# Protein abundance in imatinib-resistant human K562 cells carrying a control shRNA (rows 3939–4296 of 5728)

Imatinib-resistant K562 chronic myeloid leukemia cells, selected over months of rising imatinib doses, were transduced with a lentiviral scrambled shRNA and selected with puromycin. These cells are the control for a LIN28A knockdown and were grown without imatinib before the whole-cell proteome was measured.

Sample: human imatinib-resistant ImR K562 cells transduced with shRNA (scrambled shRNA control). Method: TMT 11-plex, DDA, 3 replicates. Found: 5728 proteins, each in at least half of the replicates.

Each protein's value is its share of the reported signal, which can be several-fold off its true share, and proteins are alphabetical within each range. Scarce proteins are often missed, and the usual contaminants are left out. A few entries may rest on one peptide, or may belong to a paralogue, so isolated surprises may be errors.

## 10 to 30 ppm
• A1BG
• ABCB1
• ABCC1
• ABHD12
• ACAD8
• ACBD5
• AIDA
• AKAP9
• ALAD
• ALG2
• AMD1
• AMDHD2
• AMFR
• ANK3
• ANKRD30B
• ANKRD52
• ARAP3
• ARHGAP21
• ARID1B
• ARID3B
• ASB5
• ASDURF
• ATAD3B
• ATAD5
• ATP5MJ
• ATP7A
• ATPAF1
• B3GNT2
• BABAM2
• BAK1
• BCKDHA
• BCOR
• BPTF
• BUD23
• C17orf75
• C8orf82
• CABIN1
• CAND2
• CARD9
• CARNMT1
• CASS4
• CCDC9
• CDC7
• CDK13
• CENPE
• CEP135
• CGGBP1
• CHD7
• CIAO2A
• CIZ1
• CNOT2
• COL18A1
• COQ9
• CRADD
• DAPK3
• DDHD2
• DDX59
• DNA2
• DNAAF2
• DNAJC5
• DPH1
• EARS2
• ECD
• EEF2K
• EFR3A
• EHMT2
• EIF1AD
• EIF4G3
• ENO3
• ERI3
• ERLEC1
• ESRRA
• FAM136A
• FCSK
• GALNT5
• GCC1
• GCFC2
• GCLC
• GHDC
• GIPC1
• GIT1
• GLA
• GORASP1
• GPHN
• HDAC7
• HEATR5B
• HECTD1
• HEMK2
• HIP1R
• HOMER1
• ICA1
• ICAM2
• IKBKG
• INTS6
• IRAK1
• IRF2BPL
• ITSN2
• KCNH2
• KHDC4
• KIAA0319L
• KIAA2013
• KMT2A
• KMT2D
• L2HGDH
• LMAN2L
• LRIF1
• LRRC41
• LRRC8A
• MAN1A2
• MAP3K5
• MAP7D1
• MCU
• MED10
• MED6
• METTL14
• MFN1
• MICAL3
• MIDEAS
• MMS22L
• MOSPD2
• MRPL21
• MRPL30
• MTFR2
• MTHFS
• MTRR
• N4BP2
• NBEAL2
• NCKIPSD
• NDUFAF6
• NEDD4
• NFATC3
• NPTN
• NUDT1
• NUDT15
• NUP42
• P4HA2
• PARP12
• PCYOX1L
• PEX1
• PEX5
• PHF10
• PHF23
• PHKA1
• PHLPP1
• PIGA
• PITPNB
• PKMYT1
• PLCL1
• PNPLA8
• POLR3D
• PPP2R5C
• PPP4R3B
• PRKCQ
• PSMG3
• PTGR3
• PTGS1
• PXK
• QPCTL
• QTRT2
• RAB2B
• RAB4A
• RABEPK
• RABGAP1L
• RASA2
• RASSF5
• RBM19
• RFX1
• RGS10
• RPF1
• RTF2
• RUFY3
• SACS
• SASS6
• SCRN3
• SDE2
• SEC23A
• SENP1
• SEPSECS
• SETDB1
• SFXN4
• SLC30A9
• SLC33A1
• SLC35B2
• SMARCA2
• SMC6
• SNTA1
• SNX8
• SPA17
• SPG21
• SRA1
• SRCAP
• SRGAP2
• SSR3
• STAM2
• STAR
• STARD3NL
• STEAP3
• STK38
• STX5
• SVIP
• SZRD1
• TAF4
• TAF5L
• TAF6L
• TAF9
• TAL1
• TAOK2
• TAPT1
• TASOR2
• TBC1D10A
• TBC1D5
• TDP2
• TGFB1
• THOC7
• TM9SF1
• TMED2
• TMEM230
• TMEM38B
• TMTC3
• TONSL
• TPD52
• TRAPPC9
• TRIM11
• TRIM4
• TRIM56
• TRIM59
• TRIT1
• TRMT11
• TSC2
• TSC22D4
• TSEN34
• TTC12
• TTC7B
• TXNL4B
• UAP1L1
• UBE2H
• UBL4A
• UBN1
• UBN2
• UBR1
• USP13
• USP34
• USP38
• UVRAG
• VAV1
• VMA22
• VRK2
• WDFY1
• WDR41
• WDR45B
• WDR62
• WDR73
• WEE1
• XAGE1A
• XPNPEP3
• XYLB
• ZFYVE16
• ZFYVE19
• ZGPAT
• ZNF24
• ZNF318
• ZNF512
• ZNF574

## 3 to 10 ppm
• ABRAXAS2
• ACTR6
• AKAP11
• AKT1S1
• AMBRA1
• ARHGAP4
• ARIH2
• ATF7IP
• BCAP29
• BDH2
• BLM
• C11orf54
• C1orf52
• CEP250
• CHCHD4
• CHLSN
• CHMP6
• CNRIP1
• COG3
• COG6
• CUSTOS
• DCAF6
• DERA
• DHX33
• DIS3L
• DNAJC10
• DNAJC13
• ECSIT
• EDEM3
• ERCC3
• FCHSD1
• GAMT
• GCAT
• GLE1
• GPR107
• GPR108
• IFT25
• INTS8
• KLHDC4
• LAMTOR4
• LSM1
• LZTS2
• MAP3K7
• MAPK3
• MAPKAP1
• MCUB
• MEX3A
• MPHOSPH6
• MTMR9
• NADK
• NDUFAF7
• NOCT
• NUMBL
• OTUD5
• PIEZO1
• PLEKHA5
• PLIN2
• PLSCR1
• POGLUT1
• POT1
• PRKAR1B
• PTCD2
• PUM2
• PURB
• RAB27B
• RBM45
• RILPL1
• SCIN
• SCO2
• SERINC1
• SGPL1
• SHOC2
• SKA2
• SLC25A32
• SLC7A6
• SMG6
• SPOUT1
• SPRYD7
• SRBD1
• STAG1
• SUMF2
• TAF6
• TDP1
• TMC6
• TMEM68
• TRAF4
• TRAPPC2
• TTC19
• TTK
• UBE2J2
• UBIAD1
• USP28
• WASL
• WDTC1
• ZC3H7A